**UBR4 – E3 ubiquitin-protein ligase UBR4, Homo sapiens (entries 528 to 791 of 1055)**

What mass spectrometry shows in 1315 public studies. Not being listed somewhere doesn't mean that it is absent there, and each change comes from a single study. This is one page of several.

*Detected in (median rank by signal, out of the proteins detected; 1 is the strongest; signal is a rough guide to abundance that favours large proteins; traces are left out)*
  mature monocyte-derived dendritic cells (Homo sapiens with human herpesvirus 1) — no. 1300 of 3800 (1 study)
  KURAMOCHI cells — no. 1500 of 5100 (1 study)
  aortic endothelial cells — no. 1700 of 6100 (2 studies, 1200 to 2100)
  NLF cells — no. 1300 of 3600 (1 study)
  anterior lens capsule — no. 1600 of 5500 (1 study)
  liver endothelial cells — no. 2000 of 8400 (1 study)
  transplanted colon organoids — no. 1500 of 4700 (1 study)
  cardiac endothelial cells — no. 2000 of 8400 (1 study)
  MCF10A cells — no. 1500 of 4500 (10 studies, middle half 950 to 1500)
  skin tumor — no. 1800 of 6500 (1 study)
  MOLM-13 cells — no. 1700 of 5800 (3 studies, 590 to 1900)
  dermal fibroblasts — no. 1700 of 5700 (9 studies, middle half 1300 to 2000)
  skeletal muscle — no. 1200 of 3200 (7 studies, 420 to 2900)
  NCI-H23 cells — no. 1600 of 5400 (2 studies, 1100 to 2200)
  luminal progenitor cells — no. 1700 of 5800 (1 study)
  SGBS preadipocytes — no. 1100 of 2600 (1 study)
  RCC4 cells — no. 1800 of 6300 (1 study)
  skin — no. 1300 of 3600 (8 studies, middle half 1100 to 1800)
  NBL-S cells — no. 1400 of 3900 (1 study)
  C3A cells — no. 1300 of 3400 (1 study)
  hESC-derived organoids — no. 1900 of 7200 (1 study)
  maternal-fetal contact region — no. 780 of 1200 (1 study)
  olfactory neuroepithelial cells — no. 1200 of 2900 (1 study)
  ileum — no. 1300 of 3500 (1 study)
  SNU-387 cells — no. 1800 of 6300 (2 studies, 630 to 2900)
  myospheres — no. 1100 of 2500 (1 study)
  HFF-1 cells (Homo sapiens with Monkeypox virus) — no. 1200 of 3000 (1 study)
  breast tumor — no. 1400 of 4100 (7 studies, 540 to 2100)
  subcutaneous adipose tissue — no. 1400 of 3900 (3 studies, 1100 to 3500)
  PC-3 and PC-3M cells — no. 1200 of 2600 (1 study)
  oral squamous cell carcinoma — no. 1500 of 4600 (1 study)
  IGROV1 cells — no. 1600 of 5200 (1 study)
  brain endothelial cells — no. 2100 of 8500 (1 study)
  endometrial organoids — no. 740 of 1100 (1 study)
  peripheral blood leukocytes — no. 1500 of 4100 (1 study)
  hepatocytes — no. 1400 of 3800 (6 studies, 1100 to 3000)
  lung endothelial cells — no. 2100 of 8500 (1 study)
  thrombus — no. 970 of 1800 (2 studies, 630 to 1300)
  monocyte-derived mature dendritic cells (Homo sapiens with Human alphaherpesvirus 1) — no. 1400 of 3900 (1 study)
  right atrial appendage — no. 1400 of 3900 (1 study)
  OVSAHO cells — no. 1600 of 5000 (1 study)
  SUIT-2 cells — no. 1100 of 2300 (2 studies, 1000 to 1200)
  iPSC-derived endothelial cells — no. 1900 of 6700 (1 study)
  AGS cells — no. 1700 of 5300 (3 studies, 1400 to 1800)
  kidney endothelial cells — no. 2100 of 8500 (1 study)
  OPM-2 cells — no. 2100 of 8100 (1 study)
  hippocampus — no. 1500 of 4200 (3 studies, 800 to 2000)
  iPSC-derived dopaminergic neurons — no. 2200 of 8800 (1 study)
  MNT-1 cells — no. 1800 of 5800 (2 studies, 1400 to 2200)
  A431/CCKBR cells — no. 1400 of 3500 (1 study)
  NCM460 cells — no. 860 of 1300 (1 study)
  craniopharyngioma — no. 1400 of 3600 (1 study)
  monocyte-derived macrophages — no. 1800 of 5700 (7 studies, 730 to 3400)
  H460 cells — no. 1600 of 4800 (2 studies, 1400 to 1900)
  HEK293A cells — no. 1600 of 4400 (1 study)
  myotubes — no. 1400 of 3500 (2 studies, 1000 to 1800)
  ES-2 cells — no. 1600 of 4800 (1 study)
  C1R cells — no. 1100 of 2200 (1 study)
  glioblastoma tumor — no. 1300 of 3100 (1 study)
  differentiated neurons — no. 1300 of 3200 (1 study)
  NUGC-4 cells — no. 1100 of 2300 (1 study)
  cortical plate — no. 1200 of 2600 (1 study)
  KM12C cells — no. 2000 of 6800 (1 study)
  colon organoids — no. 1400 of 3300 (3 studies, 130 to 1400)
  H1688 cells — no. 1100 of 2200 (1 study)
  frontal lobe — no. 1300 of 3000 (1 study)
  AML cells — no. 1800 of 5800 (4 studies, 130 to 2800)
  SK-N-SH cells (Homo sapiens with West Nile virus) — no. 1400 of 3200 (1 study)
  KGN cells — no. 1500 of 4100 (3 studies, 500 to 1700)
  OVCAR-3 cells — no. 2200 of 8700 (2 studies, 1500 to 3000)
  nasal epithelium ALI culture — no. 1600 of 4300 (1 study)
  monocytes — no. 1300 of 3000 (3 studies, 1200 to 1700)
  granulosa cells — no. 1500 of 4000 (4 studies, 350 to 2200)
  cerebellum — no. 1500 of 3700 (4 studies, 720 to 2300)
  temporal artery — no. 1600 of 4200 (1 study)
  WI-38 cells — no. 1200 of 2500 (1 study)
  alveolar type 2 epithelial cells — no. 1200 of 2600 (1 study)
  BT12 cells — no. 1200 of 2400 (1 study)
  LNCaP cells — no. 1900 of 6000 (7 studies, 150 to 2800)
  temporal cortex — no. 1700 of 4800 (2 studies, 1500 to 1900)
  thyroid gland — no. 1600 of 4100 (2 studies, 1300 to 1900)
  Purkinje cells — no. 1400 of 3400 (1 study)
  EA.hy926 cells — no. 2200 of 7900 (2 studies, 2100 to 2300)
  occipital artery — no. 1600 of 4200 (1 study)
  JSQ-3 cells — no. 1400 of 3300 (1 study)
  metastatic tumor — no. 1100 of 2100 (1 study)
  nasal epithelium ALI culture (Homo sapiens with Severe acute respiratory syndrome coronavirus 2) — no. 1600 of 4300 (1 study)
  brain organoids (Homo sapiens with Oropouche virus) — no. 1800 of 5200 (1 study)
  lung — no. 1400 of 3400 (9 studies, middle half 960 to 1800)
  AC16 cells — no. 2000 of 6500 (2 studies, 1900 to 2100)
  Huh1 cells — no. 1900 of 5900 (2 studies, 580 to 3200)
  iPSC-derived macrophages — no. 1700 of 4500 (4 studies, 1200 to 2600)
  lymph node — no. 1100 of 2000 (1 study)
  epidermis — no. 1100 of 2100 (2 studies, 710 to 1600)
  prostate cancer organoids — no. 2100 of 7100 (1 study)
  gingival crevicular fluid (Homo sapiens with microbial community) — no. 1200 of 2500 (1 study)
  keratinocytes — no. 1600 of 4100 (6 studies, 500 to 1800)
  kidney organoids — no. 1600 of 3800 (2 studies, 450 to 2700)
  carotid atherosclerotic plaque — no. 1700 of 4400 (1 study)
  exocrine pancreas — no. 1900 of 5800 (2 studies, 1800 to 2100)
  pancreatic stroma — no. 1100 of 2000 (1 study)
  meninges — no. 1300 of 2800 (2 studies, 1300 to 1400)
  endothelial colony forming cells — no. 2300 of 8300 (1 study)
  thymus — no. 1400 of 3100 (1 study)
  substantia nigra — no. 1800 of 5000 (2 studies, 1600 to 2000)
  pancreatic cancer cells — no. 2000 of 6300 (3 studies, 1200 to 2400)
  Hs 766T cells — no. 1300 of 2400 (2 studies, 1100 to 1400)
  A431 cells — no. 2300 of 7900 (3 studies, 1600 to 2600)
  HD-MB03 cells — no. 1700 of 4300 (2 studies, 1000 to 2300)
  jejunal enteroids — no. 2100 of 6700 (1 study)
  brainstem organoids — no. 1400 of 3000 (1 study)
  OMM2.5 cells — no. 1500 of 3400 (1 study)
  NIH:OVCAR-3 cells — no. 1800 of 4900 (1 study)
  AML blasts — no. 2000 of 5800 (2 studies, 1300 to 2700)
  left atrium — no. 1900 of 5300 (1 study)
  AC16 cells (Homo sapiens with Severe acute respiratory syndrome coronavirus 2) — no. 1700 of 4400 (1 study)
  hematopoietic stem cells — no. 1500 of 3500 (1 study)
  LP-1 cells — no. 2400 of 8100 (1 study)
  A375R cells — no. 2000 of 5600 (1 study)
  coronary artery endothelial cells — no. 1500 of 3400 (2 studies, 1300 to 1800)
  skin organoid epidermis — no. 2200 of 7100 (1 study)
  NCI-H2030 cells — no. 2000 of 5600 (2 studies, 1900 to 2100)
  sputum — no. 1100 of 1800 (1 study)
  prostate cancer cells — no. 2400 of 8400 (2 studies, 2100 to 2700)
  dermis — no. 1300 of 2500 (2 studies, 1300 to 1400)
  ocular surface — no. 1100 of 1600 (1 study)
  liver metastasis — no. 2200 of 7000 (1 study)
  prostate — no. 1800 of 4700 (2 studies, 1700 to 2000)
  SK-N-SH cells (Homo sapiens with Japanese encephalitis virus) — no. 1500 of 3200 (1 study)
  EGI-1 cells — no. 2000 of 5800 (1 study)
  HMC3 cells — no. 2400 of 8100 (2 studies, 1200 to 3600)
  visceral adipose tissue — no. 1300 of 2400 (2 studies, 1200 to 1400)
  sonicate fluid — no. 1400 of 2700 (1 study)
  CD8+ T cell clones — no. 1400 of 2800 (1 study)
  prostate tumor xenograft — no. 1000 of 1500 (1 study)
  articular chondrocytes — no. 2300 of 7200 (1 study)
  CD8+ T cells — no. 1400 of 2800 (2 studies, 1300 to 1500)
  HK-2 cells (Homo sapiens with Severe acute respiratory syndrome coronavirus 2) — no. 1800 of 4300 (1 study)
  iPSC-derived midbrain progenitor cells — no. 2200 of 6700 (1 study)
  colorectal adenoma — no. 2000 of 5200 (2 studies, 1900 to 2100)
  high-grade glioma — no. 1600 of 3500 (2 studies, 1300 to 2000)
  WM-266-4 cells — no. 1400 of 2500 (1 study)
  left ventricle — no. 1900 of 5000 (5 studies, 1500 to 2600)
  infected red blood cells (Plasmodium falciparum with Homo sapiens) — no. 1200 of 1900 (1 study)
  LUHMES cells — no. 1900 of 4700 (2 studies)
  SK-N-SH cells — no. 1600 of 3300 (1 study)
  PANC-1 and stellate cell co-culture — no. 1300 of 2000 (1 study)
  LN-18 cells — no. 1300 of 2300 (1 study)
  HEK293T cells (Homo sapiens with Severe acute respiratory syndrome coronavirus 2) — no. 2000 of 5200 (1 study)
  NCI-H292 cells — no. 2200 of 6000 (1 study)
  brown adipocytes — no. 1600 of 3100 (1 study)
  bone marrow leukemic blasts — no. 1300 of 2200 (1 study)
  neural progenitor cells — no. 2300 of 6500 (4 studies, 1300 to 3000)
  adipose-derived stem cells — no. 1600 of 3100 (1 study)
  HGEK-16 gingival keratinocytes (Homo sapiens with Aggregatibacter aphrophilus) — no. 1700 of 3300 (1 study)
  monocyte-derived dendritic cells — no. 1300 of 2100 (1 study)
  SQ20B cells — no. 1600 of 3200 (1 study)
  aortic smooth muscle cells — no. 2100 of 5300 (1 study)
  small airway — no. 1500 of 2600 (1 study)
  colon cancer cells — no. 2300 of 6100 (1 study)
  mammary xenograft tumor (Homo sapiens with Mus musculus) — no. 2700 of 8100 (1 study)
  ventricular zone — no. 1500 of 2600 (1 study)
  frontal cortex — no. 1900 of 3900 (4 studies, 480 to 4200)
  HCA2 fibroblasts — no. 1300 of 2000 (1 study)
  thoracic aorta — no. 2500 of 6800 (1 study)
  CD8+ CAR-T cells — no. 2400 of 6400 (1 study)
  chronic lymphocytic leukemia cells — no. 1900 of 4000 (2 studies, 1800 to 2000)
  cortical neurons — no. 1400 of 2200 (1 study)
  cardiac microtissue — no. 1800 of 3300 (1 study)
  LGG275 astrocytoma cells — no. 2200 of 5300 (1 study)
  olfactory bulb — no. 1800 of 3300 (1 study)
  OV231 cells — no. 2700 of 7200 (1 study)
  HEL cells — no. 2300 of 5500 (1 study)
  jejunal mucosa — no. 2500 of 6400 (1 study)
  brainstem — no. 2000 of 4000 (1 study)
  PEO1 cells — no. 2500 of 6300 (1 study)
  OMM2.3 cells — no. 1800 of 3300 (1 study)
  occipital cortex — no. 2000 of 3800 (1 study)
  SK-HEP-1 cells — no. 1900 of 3600 (1 study)
  telencephalic organoids — no. 2500 of 5900 (1 study)
  epithelium overlying fibroblastic foci — no. 1600 of 2500 (1 study)
  786-O cells — no. 1500 of 2200 (1 study)
  primary hepatocytes — no. 2400 of 5400 (2 studies, 2000 to 2700)
  trigeminal ganglion — no. 1500 of 2300 (1 study)
  ReN-derived astrocytes — no. 1600 of 2300 (1 study)
  HGEK-16 gingival keratinocytes (Homo sapiens with Aggregatibacter aphrophilus with Aggregatibacter actinomycetemcomitans) — no. 1900 of 3300 (1 study)
  iris — no. 1700 of 2800 (1 study)
  jejunal enterocytes — no. 2600 of 6200 (1 study)
  hepatocyte spheroids — no. 1900 of 3200 (3 studies, 1000 to 2100)
  HGEK-16 gingival keratinocytes — no. 1800 of 3100 (1 study)
  HGEK-16 gingival keratinocytes (Homo sapiens with Aggregatibacter actinomycetemcomitans) — no. 1900 of 3300 (1 study)
  ascending colon — no. 1600 of 2300 (1 study)
  interventricular septum — no. 2500 of 5400 (1 study)
  N/TERT-1 keratinocytes — no. 2800 of 6900 (1 study)
  HK-2 cells — no. 2300 of 4600 (2 studies, 1400 to 3100)
  IMR-90 cells — no. 3000 of 7500 (1 study)
  bile duct — no. 2300 of 4600 (1 study)
  parietal cortex — no. 2100 of 3700 (1 study)
  OCI cells — no. 1800 of 2900 (1 study)
  RH36 cells — no. 2200 of 4300 (1 study)
  temporal lobe — no. 2100 of 3800 (1 study)
  myocardium — no. 1800 of 2800 (1 study)
  right ventricle myocardium — no. 1800 of 2600 (1 study)
  Huh7 xenograft tumor (Homo sapiens with Mus musculus) — no. 2300 of 4400 (1 study)
  QH cells — no. 2100 of 3500 (1 study)
  cytotrophoblast progenitor cells — no. 1900 of 2900 (1 study)
  germinal vesicle oocytes — no. 2700 of 6000 (1 study)
  left ventricle myocardium — no. 1800 of 2700 (1 study)
  heart — no. 2300 of 4200 (3 studies, 600 to 2700)
  H1975 cells — no. 1900 of 3000 (1 study)
  teratoma — no. 2100 of 3400 (1 study)
  choroid plexus organoids — no. 2800 of 6300 (1 study)
  dentate gyrus — no. 2500 of 4900 (1 study)
  olfactory mucosa — no. 2100 of 3300 (1 study)
  BE(2)-C cells — no. 2700 of 5400 (2 studies, 1900 to 3500)
  colon submucosa/wall — no. 2000 of 3000 (1 study)
  leukemic stem/progenitor cells — no. 3300 of 7800 (1 study)
  pheochromocytoma cells — no. 2200 of 3600 (1 study)
  SCC61 cells — no. 2100 of 3300 (1 study)
  microglia — no. 3200 of 7200 (1 study)
  diffuse intrinsic pontine glioma cells — no. 2200 of 3300 (1 study)
  mobilized peripheral blood CD34+ cells — no. 3500 of 8300 (1 study)
  tonsil — no. 2700 of 5000 (1 study)
  BeWo b30 cells — no. 2500 of 4000 (1 study)
  2-cell embryo — no. 3000 of 6100 (1 study)
  double-positive cells — no. 3000 of 5800 (1 study)
  neurons — no. 3000 of 5800 (1 study)
  MDA-MB-415 cells — no. 2600 of 4000 (1 study)
  epidermis of skin equivalent — no. 2500 of 3700 (1 study)
  stem cell-derived islets — no. 2900 of 4700 (1 study)
  MUTZ-3 cells — no. 2700 of 4200 (1 study)
  HCC1937 cells — no. 2700 of 4100 (1 study)
  CD4+ CAR-T cells — no. 3100 of 5100 (1 study)
  blastocyst — no. 3300 of 5800 (1 study)
  soleus muscle — no. 2900 of 4700 (2 studies, 2000 to 3900)
  tumor-associated macrophages — no. 3000 of 4700 (2 studies, 1500 to 4600)
  SK-N-BE(2)-C cells — no. 3100 of 4700 (1 study)

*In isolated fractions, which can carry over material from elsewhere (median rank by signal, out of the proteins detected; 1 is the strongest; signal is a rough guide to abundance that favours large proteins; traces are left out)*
  fibroblasts, cytosol — no. 60 of 6100 (1 study)
  fibroblasts, cytosol (Homo sapiens with Murine respirovirus) — no. 62 of 5900 (1 study)
  plasma cells, cell surface — no. 50 of 3500 (1 study)
  K562 cells, NP-40-soluble fraction — no. 62 of 5400 (1 study)
  MDA-MB-231 cells, sheddome supernatant — no. 39 of 2100 (1 study)
  Huh7 cells, cytoplasm — no. 85 of 5700 (1 study)
  naive pluripotent stem cells, chromatin — no. 110 of 5600 (1 study)
  iPSC-derived cortical neurons, insoluble fraction — no. 110 of 3200 (1 study)
  H522 cells, culture medium — no. 72 of 1300 (1 study)
  HT-1197 cells, amyloid fraction — no. 95 of 1500 (1 study)
  cerebral cortex, synaptoneurosomes — no. 200 of 5400 (1 study)
  DiFi cells, extracellular nanoparticles — no. 100 of 1300 (1 study)
  fibroblasts, organelles (Homo sapiens with Murine respirovirus) — no. 230 of 6700 (1 study)
  angular gyrus, sarkosyl-insoluble fraction — no. 250 of 7500 (1 study)
  fetal cortex cerebroids, insoluble extracellular matrix fraction — no. 150 of 2500 (1 study)
  HBEC34-KT cells, culture medium — no. 220 of 5000 (1 study)
  red blood cells, membranes — no. 110 of 1100 (1 study)
  fibroblasts, organelles — no. 260 of 6700 (1 study)
  breast fibroblasts, extracellular vesicles — no. 110 of 1100 (1 study)
  trophectoderm stem cells, nanovesicles — no. 160 of 2100 (1 study)
  K562 cells, lysosomal insoluble fraction — no. 210 of 3600 (1 study)
  MIHA cells, extracellular vesicles — no. 150 of 1800 (1 study)
  myeloma cell lines, cell surface — no. 110 of 850 (1 study)
  OVCAR-8 cells, cell surface — no. 140 of 1300 (1 study)
  primary NK cells, extracellular vesicles — no. 160 of 1700 (1 study)
  Expi293F cells, extracellular vesicles — no. 210 of 2900 (1 study)
  RT4 cells, amyloid fraction — no. 150 of 1300 (1 study)